== SCAMP3 – Secretory carrier-associated membrane protein 3, Bos taurus ==

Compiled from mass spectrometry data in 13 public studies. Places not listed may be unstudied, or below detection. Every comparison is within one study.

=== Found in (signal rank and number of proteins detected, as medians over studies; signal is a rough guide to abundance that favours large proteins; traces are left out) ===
- 4-6 cell embryo; #430 of 1600 (1 study)
- 8-12 cell embryo; #470 of 1600 (1 study)
- myoblasts; #850 of 4800 (1 study)
- granulosa cells; #800 of 4100 (1 study)
- blastocyst; #870 of 2000 (1 study)
- MDBK cells (Bos taurus with Caprine alphaherpesvirus 1); #1200 of 3100 (1 study)
- peripheral blood lymphocytes; #900 of 1900 (1 study)
- MDBK cells; #1200 of 3100 (1 study)
- embryo; #880 of 1700 (1 study)
- cumulus cells; #1100 of 2100 (1 study)
- corpus luteum; #1100 of 1700 (1 study)
- testis; #1900 of 4400 (1 study)
- kidney; #2200 of 5200 (1 study)
- arcuate nucleus; #2100 of 4300 (1 study)
- anterior pituitary; #2100 of 3800 (1 study)

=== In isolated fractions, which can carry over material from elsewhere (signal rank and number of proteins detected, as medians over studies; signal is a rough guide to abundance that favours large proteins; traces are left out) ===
- rod outer segments, membranes; #750 of 2900 (1 study)